## PA1305 (Uncharacterized protein) in Pseudomonas aeruginosa [Q9I439]

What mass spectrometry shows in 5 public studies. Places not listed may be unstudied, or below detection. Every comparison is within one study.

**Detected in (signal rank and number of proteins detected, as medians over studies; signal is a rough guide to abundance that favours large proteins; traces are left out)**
• cultured cells (Pseudomonas aeruginosa with Pseudomonas phage phiKZ)	#1400 of 2700 (1 study)
• cultured cells (Pseudomonas aeruginosa with Pseudomonas phage WCHPA-P1)	#1800 of 3400 (1 study)
• cultured cells	#2500 of 4000 (2 studies, 2400 to 2600)

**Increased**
• carbenicillin (4 h) vs untreated 4 h control, in Pseudomonas aeruginosa clinical isolate LESB58 grown in cation-adjusted Mueller-Hinton broth: 6.8-fold (n=4)

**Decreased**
• 10 µM D3 vs DMSO, in Pseudomonas aeruginosa PAO1 cells: quantified only in DMSO (n=4)